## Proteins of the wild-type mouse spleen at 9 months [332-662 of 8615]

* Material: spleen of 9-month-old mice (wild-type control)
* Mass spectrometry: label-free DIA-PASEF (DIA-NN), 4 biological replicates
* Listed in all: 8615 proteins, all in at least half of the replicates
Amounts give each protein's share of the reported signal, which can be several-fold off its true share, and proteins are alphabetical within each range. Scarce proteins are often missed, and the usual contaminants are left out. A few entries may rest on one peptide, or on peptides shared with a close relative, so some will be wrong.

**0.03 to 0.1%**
gene	description
Abcb9	ABC-type oligopeptide transporter ABCB9
Abracl	Costars family protein ABRACL
Acaa2	3-ketoacyl-CoA thiolase, mitochondrial
Acadl	Long-chain specific acyl-CoA dehydrogenase, mitochondrial
Acin1	Apoptotic chromatin condensation inducer in the nucleus
Acly	ATP-citrate synthase
Aco1	Cytoplasmic aconitate hydratase
Acsf2	Medium-chain acyl-CoA ligase ACSF2, mitochondrial
Ada	Adenosine deaminase
Adk	Adenosine kinase
Ak2	Adenylate kinase 2, mitochondrial
Akap12	A-kinase anchor protein 12
Aldh9a1	4-trimethylaminobutyraldehyde dehydrogenase
Ank1	Ankyrin-1
Anxa3	Annexin A3
Ap2a2	AP-2 complex subunit alpha-2
Ap2b1	AP-2 complex subunit beta
Apeh	Acylamino-acid-releasing enzyme
Apex1	DNA repair nuclease/redox regulator APEX1
Api5	Apoptosis inhibitor 5
Apoa2	Apolipoprotein A-II
Apoa4	Apolipoprotein A-IV
Apoe	Apolipoprotein E
Arcn1	Coatomer subunit delta
Arf5	ADP-ribosylation factor 5
Arhgef1	Rho guanine nucleotide exchange factor 1
Arpc5	Actin-related protein 2/3 complex subunit 5
Arpp19	cAMP-regulated phosphoprotein 19
Ass1	Argininosuccinate synthase
Atox1	Copper transport protein ATOX1
Atp2a2	Sarcoplasmic/endoplasmic reticulum calcium ATPase 2
Atp2a3	Sarcoplasmic/endoplasmic reticulum calcium ATPase 3
Atp5f1c	ATP synthase F(1) complex subunit gamma, mitochondrial
Atp6v1a	V-type proton ATPase catalytic subunit A
Bin1	Myc box-dependent-interacting protein 1
Bpgm	Bisphosphoglycerate mutase
Ca3	Carbonic anhydrase 3
Cad	Multifunctional protein CAD
Cand1	Cullin-associated NEDD8-dissociated protein 1
Capg	Macrophage-capping protein
Capn1	Calpain-1 catalytic subunit
Capn2	Calpain-2 catalytic subunit
Capza2	F-actin-capping protein subunit alpha-2
Cavin2	Caveolae-associated protein 2
Cbr1	Carbonyl reductase [NADPH] 1
Cct2	T-complex protein 1 subunit beta
Cct4	T-complex protein 1 subunit delta
Cct5	T-complex protein 1 subunit epsilon
Cct7	T-complex protein 1 subunit eta
Cd2ap	CD2-associated protein
Cd74	H-2 class II histocompatibility antigen gamma chain
Chd4	Chromodomain-helicase-DNA-binding protein 4
Ckap4	Cytoskeleton-associated protein 4
Clu	Clusterin
Col14a1	Collagen alpha-1(XIV) chain
Col1a2	Collagen alpha-2(I) chain
Col6a2	Collagen alpha-2(VI) chain
Copb1	Coatomer subunit beta
Copb2	Coatomer subunit beta'
Coro1b	Coronin-1B
Coro7	Coronin-7
Cps1	Carbamoyl-phosphate synthase [ammonia], mitochondrial
Creg1	Protein CREG1
Cse1l	Exportin-2
Csk	Tyrosine-protein kinase CSK
Cstb	Cystatin-B
Ctsa	Lysosomal protective protein
Ctsz	Cathepsin Z
Cttn	Src substrate cortactin
Cyb5a	Cytochrome b5
Cyb5r3	NADH-cytochrome b5 reductase 3
Dbi	Acyl-CoA-binding protein
Dbnl	Drebrin-like protein
Dcps	m7GpppX diphosphatase
Dctn2	Dynactin subunit 2
Ddb1	DNA damage-binding protein 1
Ddost	Dolichyl-diphosphooligosaccharide--protein glycosyltransferase 48 kDa subunit
Ddt	D-dopachrome decarboxylase
Ddx17	Probable ATP-dependent RNA helicase DDX17
Ddx21	Nucleolar RNA helicase 2
Ddx3x	ATP-dependent RNA helicase DDX3X
Dhx15	ATP-dependent RNA helicase DHX15
Dnah7b	Dynein, axonemal, heavy chain 7B
Dnm2	Dynamin-2
Dock2	Dedicator of cytokinesis protein 2
Dock8	Dedicator of cytokinesis protein 8
Dstn	Destrin
Eftud2	116 kDa U5 small nuclear ribonucleoprotein component
Eif1	Eukaryotic translation initiation factor 1
Eif3b	Eukaryotic translation initiation factor 3 subunit B
Eif3c	Eukaryotic translation initiation factor 3 subunit C
Eif3e	Eukaryotic translation initiation factor 3 subunit E
Eif3l	Eukaryotic translation initiation factor 3 subunit L
Eif4b	Eukaryotic translation initiation factor 4B
Eif4g1	Eukaryotic translation initiation factor 4 gamma 1
Elavl1	ELAV-like protein 1
Epb41	Protein 4.1
Epb41l2	Band 4.1-like protein 2
Ephx1	Epoxide hydrolase 1
Epx	Eosinophil peroxidase
Erp29	Endoplasmic reticulum resident protein 29
Esd	S-formylglutathione hydrolase
Etfa	Electron transfer flavoprotein subunit alpha, mitochondrial
Etfb	Electron transfer flavoprotein subunit beta
Fabp1	Fatty acid-binding protein, liver
Fbl	rRNA 2'-O-methyltransferase fibrillarin
Fh	Fumarate hydratase, mitochondrial
Fkbp4	Peptidyl-prolyl cis-trans isomerase FKBP4
Fkbp5	Peptidyl-prolyl cis-trans isomerase FKBP5
Flnb	Filamin-B
Fmnl1	Formin-like protein 1
Fn1	Fibronectin
Fubp1	Far upstream element-binding protein 1
G3bp1	Ras GTPase-activating protein-binding protein 1
Gart	Trifunctional purine biosynthetic protein adenosine-3
Gcn1	Stalled ribosome sensor GCN1
Gda	Guanine deaminase
Glo1	Lactoylglutathione lyase
Glod4	Glyoxalase domain-containing protein 4
Gnb2	Guanine nucleotide-binding protein G(I)/G(S)/G(T) subunit beta-2
Got1	Aspartate aminotransferase, cytoplasmic
Gpd2	Glycerol-3-phosphate dehydrogenase, mitochondrial
Gsta3	Glutathione S-transferase A3
H1-1	Histone H1.1
H2-Aa	H-2 class II histocompatibility antigen, A-B alpha chain
H2-K1	H-2 class I histocompatibility antigen, K-B alpha chain
Hadha	Trifunctional enzyme subunit alpha, mitochondrial
Hadhb	Trifunctional enzyme subunit beta, mitochondrial
Hars1	Histidine--tRNA ligase, cytoplasmic
Hcfc1	Host cell factor 1
Hdlbp	Vigilin
Hebp1	Heme-binding protein 1
Hexa	Beta-hexosaminidase subunit alpha
Hint1	Adenosine 5'-monophosphoramidase HINT1
Hk1	Hexokinase-1
Hnrnpa0	Heterogeneous nuclear ribonucleoprotein A0
Hnrnpf	Heterogeneous nuclear ribonucleoprotein F
Hnrnpul1	Heterogeneous nuclear ribonucleoprotein U-like protein 1
Hnrnpul2	Heterogeneous nuclear ribonucleoprotein U-like protein 2
Hsd17b4	Peroxisomal multifunctional enzyme type 2
Hspb1	Heat shock protein beta-1
Hspe1	10 kDa heat shock protein, mitochondrial
Hspg2	Basement membrane-specific heparan sulfate proteoglycan core protein
Iars1	Isoleucine--tRNA ligase, cytoplasmic
Idh2	Isocitrate dehydrogenase [NADP], mitochondrial
Ighg3	Immunoglobulin heavy constant gamma 3
Igkv5-39	Immunoglobulin kappa variable 5-39
Il16	Pro-interleukin-16
Ilk	Scaffold protein ILK
Immt	MICOS complex subunit Mic60
Impa1	Inositol monophosphatase 1
Inpp5d	Phosphatidylinositol 3,4,5-trisphosphate 5-phosphatase 1
Itga2b	Integrin alpha-IIb
Kars1	Lysine--tRNA ligase
Kctd12	BTB/POZ domain-containing protein KCTD12
Lbr	Delta(14)-sterol reductase LBR
Lgals3	Galectin-3
Lipa	Lysosomal acid lipase/cholesteryl ester hydrolase
Lman2	Vesicular integral-membrane protein VIP36
Lmnb2	Lamin-B2
Lnpep	Leucyl-cystinyl aminopeptidase
Lrp1	Prolow-density lipoprotein receptor-related protein 1
Lrpprc	Leucine-rich PPR motif-containing protein, mitochondrial
Ltf	Lactotransferrin
Lum	Lumican
Lyn	Tyrosine-protein kinase Lyn
Macf1	Microtubule-actin cross-linking factor 1, isoforms 1/2/3/4
Map4	Microtubule-associated protein 4
Mapk1	Mitogen-activated protein kinase 1
Mapre1	Microtubule-associated protein RP/EB family member 1
Marcks	Myristoylated alanine-rich C-kinase substrate
Mki67	Proliferation marker protein Ki-67
Mta2	Metastasis-associated protein MTA2
Mtpn	Myotrophin
Mug1	Murinoglobulin-1
Mvp	Major vault protein
Mybpc3	Myosin-binding protein C, cardiac-type
Myh11	Myosin-11
Mylk	Myosin light chain kinase, smooth muscle
Myo1c	Unconventional myosin-Ic
Myo1g	Unconventional myosin-Ig
Mzb1	Marginal zone B- and B1-cell-specific protein
Naga	Alpha-N-acetylgalactosaminidase
Nampt	Nicotinamide phosphoribosyltransferase
Nasp	Nuclear autoantigenic sperm protein
Ndufa4	Cytochrome c oxidase subunit NDUFA4
Nherf1	Na(+)/H(+) exchange regulatory cofactor NHE-RF1
Npepps	Puromycin-sensitive aminopeptidase
Nsf	Vesicle-fusing ATPase
Nsfl1c	NSFL1 cofactor p47
Nt5c	5'(3')-deoxyribonucleotidase, cytosolic type
Nucb1	Nucleobindin-1
Oat	Ornithine aminotransferase, mitochondrial
Ostf1	Osteoclast-stimulating factor 1
OTTMUSWSBG00059284	Immunity related GTPase family D
Otub1	Ubiquitin thioesterase OTUB1
Pa2g4	Proliferation-associated protein 2G4
Pak2	Serine/threonine-protein kinase PAK 2
Park7	Parkinson disease protein 7 homolog
Pcna	Proliferating cell nuclear antigen
Pdha1	Pyruvate dehydrogenase E1 component subunit alpha, somatic form, mitochondrial
Pfas	Phosphoribosylformylglycinamidine synthase
Pgls	6-phosphogluconolactonase
Pgm1	Phosphoglucomutase-1
Pgm2	Phosphopentomutase
Pgrmc1	Membrane-associated progesterone receptor component 1
Phb1	Prohibitin 1
Phb2	Prohibitin-2
Phgdh	D-3-phosphoglycerate dehydrogenase
Plbd1	Phospholipase B-like 1
Plcg2	1-phosphatidylinositol 4,5-bisphosphate phosphodiesterase gamma-2
Pld3	5'-3' exonuclease PLD3
Pld4	5'-3' exonuclease PLD4
Plec	Plectin
Plekho2	Pleckstrin homology domain-containing family O member 2
Ppa1	Inorganic pyrophosphatase
Ppbp	Chemokine subfamily B Cys-X-Cys
Ppp1r12a	Protein phosphatase 1 regulatory subunit 12A
Ppp2r1a	Serine/threonine-protein phosphatase 2A 65 kDa regulatory subunit A alpha isoform
Prdx3	Thioredoxin-dependent peroxide reductase, mitochondrial
Prdx4	Peroxiredoxin-4
Prelp	Prolargin
Prkar1a	cAMP-dependent protein kinase type I-alpha regulatory subunit
Psma1	Proteasome subunit alpha type-1
Psma7	Proteasome subunit alpha type-7
Psmb1	Proteasome subunit beta type-1
Psmc1	26S proteasome regulatory subunit 4
Psmc2	26S proteasome regulatory subunit 7
Psmc4	26S proteasome regulatory subunit 6B
Psmd1	26S proteasome non-ATPase regulatory subunit 1
Psmd11	26S proteasome non-ATPase regulatory subunit 11
Psmd2	26S proteasome non-ATPase regulatory subunit 2
Psmd3	26S proteasome non-ATPase regulatory subunit 3
Psmd6	26S proteasome non-ATPase regulatory subunit 6
Ptges3	Prostaglandin E synthase 3
Ptma	Prothymosin alpha
Ptpa	Serine/threonine-protein phosphatase 2A activator
Pycard	Apoptosis-associated speck-like protein containing a CARD
Pygb	Glycogen phosphorylase, brain form
Q61649	Alpha-globin mRNA
Q8BPF4	Globin domain-containing protein
Qars1	Glutamine--tRNA ligase
Rab10	Ras-related protein Rab-10
Rab14	Ras-related protein Rab-14
Rac2	Ras-related C3 botulinum toxin substrate 2
Rad23b	UV excision repair protein RAD23 homolog B
Rars1	Arginine--tRNA ligase, cytoplasmic
Rbbp4	Histone-binding protein RBBP4
Rbm3	RNA-binding protein 3
Rbmx	RNA-binding motif protein, X chromosome
Rhoa	Transforming protein RhoA
Rnf213	E3 ubiquitin-protein ligase RNF213
Rnpep	Aminopeptidase B
Rpl10a	Large ribosomal subunit protein uL1
Rpl12	Large ribosomal subunit protein uL11
Rpl14	Large ribosomal subunit protein eL14
Rpl18	Large ribosomal subunit protein eL18
Rpl18a	Large ribosomal subunit protein eL20
Rpl23a	Large ribosomal subunit protein uL23
Rpl27	Large ribosomal subunit protein eL27
Rpl31	Large ribosomal subunit protein eL31
Rpl38	Large ribosomal subunit protein eL38
Rpl5	Large ribosomal subunit protein uL18
Rpl8	Large ribosomal subunit protein uL2
Rpn2	Dolichyl-diphosphooligosaccharide--protein glycosyltransferase subunit 2
Rps10	Small ribosomal subunit protein eS10
Rps11	Small ribosomal subunit protein uS17
Rps12	Small ribosomal subunit protein eS12
Rps14	Small ribosomal subunit protein uS11
Rps15a	Small ribosomal subunit protein uS8
Rps2	Small ribosomal subunit protein uS5
Rps20	Small ribosomal subunit protein uS10
Rps21	Small ribosomal subunit protein eS21
Rps27	Small ribosomal subunit protein eS27
Rps28	Small ribosomal subunit protein eS28
Rpsa	Small ribosomal subunit protein uS2
Ryr2	Ryanodine receptor 2
S100a11	Protein S100-A11
Sarnp	SAP domain-containing ribonucleoprotein
Sars1	Serine--tRNA ligase, cytoplasmic
Scp2	Sterol carrier protein 2
Sdhb	Succinate dehydrogenase [ubiquinone] iron-sulfur subunit, mitochondrial
Sec31a	Protein transport protein Sec31A
Septin9	Septin-9
Serbp1	SERPINE1 mRNA-binding protein 1
Serpina1a	Alpha-1-antitrypsin 1-1
Sf3b2	Splicing factor 3B subunit 2
Sf3b3	Splicing factor 3B subunit 3
Sh3bgrl	Adapter Sh3bgrl
Sh3kbp1	SH3 domain-containing kinase-binding protein 1
Shmt2	Serine hydroxymethyltransferase, mitochondrial
Slc3a2	Amino acid transporter heavy chain SLC3A2
Snx2	Sorting nexin-2
Snx5	Sorting nexin-5
Spr	Sepiapterin reductase
Srsf2	Serine/arginine-rich splicing factor 2
Ssb	Lupus La protein homolog
Stmn1	Stathmin
Stt3a	Dolichyl-diphosphooligosaccharide--protein glycosyltransferase subunit STT3A
Tardbp	TAR DNA-binding protein 43
Tgm2	Protein-glutamine gamma-glutamyltransferase 2
Thrap3	Thyroid hormone receptor-associated protein 3
Thy1	Thy-1 membrane glycoprotein
Tnxb	Tenascin XB
Top2b	DNA topoisomerase 2-beta
Tpm2	Tpm2 protein
Tpp2	Tripeptidyl-peptidase 2
Tpt1	Translationally-controlled tumor protein
Trap1	Heat shock protein 75 kDa, mitochondrial
Tsn	Translin
Tufm	Elongation factor Tu, mitochondrial
Ube2i	SUMO-conjugating enzyme UBC9
Ube2n	Ubiquitin-conjugating enzyme E2 N
Ube2v2	Ubiquitin-conjugating enzyme E2 variant 2
Ubr4	E3 ubiquitin-protein ligase UBR4
Uggt1	UDP-glucose:glycoprotein glucosyltransferase 1
Upf1	Regulator of nonsense transcripts 1
Uqcrc1	Cytochrome b-c1 complex subunit 1, mitochondrial
Usp9x	Ubiquitin carboxyl-terminal hydrolase 9X
Vapa	Vesicle-associated membrane protein-associated protein A
Vasp	Vasodilator-stimulated phosphoprotein
Vat1	Synaptic vesicle membrane protein VAT-1 homolog
Vdac2	Non-selective voltage-gated ion channel VDAC2
Vps35	Vacuolar protein sorting-associated protein 35
Vwa5a	von Willebrand factor A domain-containing protein 5A
Wdfy4	WD repeat- and FYVE domain-containing protein 4
Wiz	Protein Wiz
Xpo1	Exportin-1
Ywhag	14-3-3 protein gamma
Ywhaq	14-3-3 protein theta
Zyx	Zyxin